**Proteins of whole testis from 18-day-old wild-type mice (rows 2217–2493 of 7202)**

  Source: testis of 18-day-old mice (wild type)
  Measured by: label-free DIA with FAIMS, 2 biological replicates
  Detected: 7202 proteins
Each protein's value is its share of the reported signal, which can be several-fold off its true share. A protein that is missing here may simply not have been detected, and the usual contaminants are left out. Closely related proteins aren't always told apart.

Gene	Amount (ppm)	Detected in
Asz1	61	2/2
Pip4k2c	61	2/2
Ccdc88c	61	2/2
Cstf1	61	2/2
Slc25a24	61	2/2
Usp4	61	2/2
Glb1	61	2/2
Ppt1	61	2/2
Ppm1a	61	2/2
Fryl	61	2/2
Ddx27	61	2/2
Dock1	61	2/2
Shoc2	61	2/2
Vta1	61	2/2
Morf4l1	61	2/2
Rbm12	61	2/2
Ankrd17	61	2/2
Rap1gds1	61	2/2
Grb2	61	2/2
Taok3	61	2/2
Vps45	61	2/2
Wdr12	61	2/2
Ndrg2	61	2/2
Ube4a	60	2/2
Nadk2	60	2/2
Agpat1	60	2/2
Vnn1	60	2/2
Cbx5	60	2/2
Hmgcl	60	2/2
Oga	60	2/2
Ppie	60	2/2
Dtd1	60	2/2
Gcc2	60	2/2
Dcn	60	2/2
Gpc4	60	2/2
Aldh16a1	60	2/2
Maoa	59	2/2
Med4	59	2/2
Eif4g3	59	2/2
Arl2	59	2/2
Scfd2	59	2/2
Pole3	59	2/2
Rtn3	59	2/2
Gnpda2	59	2/2
Cct6b	59	2/2
Sypl1	59	2/2
Scamp2	59	2/2
Sh3glb1	59	2/2
Gxylt1	59	2/2
Nup88	59	2/2
Hdhd3	59	2/2
Zranb2	59	2/2
Tars2	59	2/2
Mthfd1l	59	2/2
Rab21	59	2/2
Arhgap17	59	2/2
Ugt2b36	59	2/2
Chmp2a	59	2/2
Rnaseh2a	59	2/2
Myo18a	59	2/2
Vps51	59	2/2
Tbc1d1	59	2/2
Ppp2r5d	58	2/2
Npc2	58	2/2
Pak1ip1	58	2/2
Smc4	58	2/2
Snrpb2	58	2/2
Necap1	58	2/2
Gkap1	58	2/2
Plod3	58	2/2
Fads1	58	2/2
Nid2	58	2/2
Mrps22	58	2/2
Cox7a1	58	2/2
Cfap36	58	2/2
Osbpl2	58	2/2
Pdlim3	58	2/2
Tacc3	58	2/2
Ncln	58	2/2
Atp5mg	58	2/2
Asph	58	2/2
Dmc1	58	2/2
Nup58	58	2/2
Raver1	58	2/2
Emc7	58	2/2
Pcm1	58	2/2
Inpp5a	58	2/2
Kif21a	58	2/2
Glcci1	58	2/2
Lims1	58	2/2
Sult1a1	58	2/2
Eno3	57	2/2
Tubb6	57	2/2
Sh3bgrl2	57	2/2
Usp48	57	2/2
Pycard	57	2/2
Pecr	57	2/2
Tbrg4	57	2/2
Gas2l1	57	2/2
Gba2	57	2/2
Sart1	57	2/2
Aarsd1	57	2/2
Pdcd2	57	2/2
Rbmxl2	57	2/2
Ndufa2	57	2/2
Abhd14b	57	2/2
Ppil1	57	2/2
Inpp5b	57	2/2
Nudt5	57	2/2
Arfgap2	57	2/2
Ints1	57	2/2
Usp8	57	2/2
Lamc3	57	2/2
Serpina1e	57	2/2
Ppp5c	57	2/2
Pqbp1	57	2/2
Usp34	57	2/2
Tjp2	57	2/2
Srpk2	57	2/2
Bzw2	57	2/2
Pitpna	57	2/2
Crot	57	2/2
Papss1	56	2/2
Lnpk	56	2/2
Asf1b	56	2/2
Eif2b2	56	2/2
Picalm	56	2/2
Ncaph	56	2/2
Afdn	56	2/2
Apool	56	2/2
Utp3	56	2/2
Rab12	56	2/2
Reep6	56	2/2
Kif23	56	2/2
Vps26b	56	2/2
Dnajc10	56	2/2
Nmt1	56	2/2
Tapbp	56	2/2
Nup50	56	2/2
Fyn	56	2/2
Mtfr1l	56	2/2
Aaas	56	2/2
Emc3	55	2/2
Vti1b	55	2/2
Nfs1	55	2/2
Zmpste24	55	2/2
Ptk7	55	2/2
Bphl	55	2/2
Klc1	55	2/2
Sycp2	55	2/2
H6pd	55	2/2
Slc27a3	55	2/2
Msi1	55	2/2
Cnn1	55	2/2
Zw10	55	2/2
Pdlim5	55	2/2
Nt5c3a	55	2/2
Rwdd1	55	2/2
Rps6ka1	55	2/2
Ap1s1	55	2/2
Ubac2	55	2/2
Chid1	55	2/2
Vps28	55	2/2
Atp6v0a1	54	2/2
Brox	54	2/2
Col4a4	54	1/2
Txlna	54	2/2
Fam234a	54	2/2
Man2b1	54	2/2
Armc1	54	2/2
Exoc8	54	2/2
Ppox	54	2/2
Heatr5b	54	2/2
Gak	54	2/2
Tsr2	54	2/2
Kpna1	54	2/2
Ostf1	54	2/2
Cyp51a1	54	2/2
Dhx29	54	2/2
Phpt1	54	2/2
Ctc1	54	2/2
Srsf10	54	2/2
Rif1	54	2/2
Rpl7l1	54	2/2
Itpr1	54	2/2
Mrpl21	54	2/2
Tgfbi	54	2/2
Snx9	54	2/2
Edc3	54	2/2
Cdc73	54	2/2
Samtor	54	2/2
Wdr19	54	2/2
Gng12	53	2/2
Gmds	53	2/2
Anxa3	53	2/2
Vsig10	53	2/2
Snx6	53	2/2
Kdm1a	53	2/2
Imp3	53	2/2
Ensa	53	2/2
Sdf2	53	2/2
Enah	53	2/2
Kin	53	2/2
Prpsap2	53	2/2
Dync1i1	53	2/2
Wdhd1	53	2/2
Hormad1	53	2/2
Tbcel	53	2/2
Adprs	53	2/2
Tial1	53	2/2
Sqstm1	53	2/2
Gsk3b	53	2/2
Atp6v1c1	53	2/2
Nr2f2	53	2/2
Tbc1d10a	53	2/2
Strn	53	2/2
1700013H16Rik	53	2/2
Ndufa12	53	2/2
Ap3s1	53	2/2
Zfr	53	2/2
Tns1	53	2/2
Gfm1	53	2/2
Fam114a2	53	2/2
Rpe	53	2/2
Vasp	53	2/2
Tomm22	53	2/2
Cfb	53	2/2
Lrrc41	53	2/2
Polr2e	53	2/2
Glt8d1	53	2/2
Mms19	53	2/2
Wipi2	53	2/2
Mvp	53	2/2
Tfam	53	2/2
Urb2	52	2/2
Csk	52	2/2
Vrk1	52	2/2
Dhrs4	52	2/2
Cst3	52	2/2
Psph	52	2/2
Nktr	52	2/2
Nckap1	52	2/2
Ptgr2	52	2/2
Stat3	52	2/2
Gtf2h4	52	2/2
Nsa2	52	2/2
Bid	52	2/2
Tmx1	52	2/2
Zc3h11a	52	2/2
Rabif	52	2/2
Akap8	52	2/2
Rfc5	52	2/2
Alpl	51	2/2
Gpkow	51	2/2
Hspa14	51	2/2
Gm18336	51	2/2
Mbd3	51	2/2
Mrpl13	51	2/2
Ptp4a2	51	2/2
Golga2	51	2/2
Ddx3y	51	2/2
Nfatc2ip	51	2/2
Grb14	51	2/2
Tsx	51	2/2
Psmg2	51	2/2
Lsm1	51	2/2
Rnpep	51	2/2
Qsox2	51	2/2
Exoc7	51	2/2
Gmppa	51	2/2
Rad21	51	2/2
Elovl2	51	2/2
Nemf	51	2/2
Sort1	51	2/2
Ssbp1	51	2/2
Cwc15	51	2/2
Hgs	50	2/2